Title: PLEOSDRAFT_1087553 (GMC_OxRdtase_N domain-containing protein), Pleurotus ostreatus [A0A067NXW0]

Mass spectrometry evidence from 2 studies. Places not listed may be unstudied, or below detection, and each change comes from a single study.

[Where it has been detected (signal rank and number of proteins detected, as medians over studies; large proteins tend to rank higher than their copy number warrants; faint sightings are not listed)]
- cultured cells	no. 1800 of 3500 (2 studies, 1500 to 2000)

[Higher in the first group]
- 70% glucose/30% xylose vs glucose only as carbon source, in Pleurotus ostreatus mycelium grown in submerged culture: 1.8x (n=2)
- 30% glucose/70% xylose vs glucose only as carbon source, in Pleurotus ostreatus mycelium grown in submerged culture: 1.7x (n=2)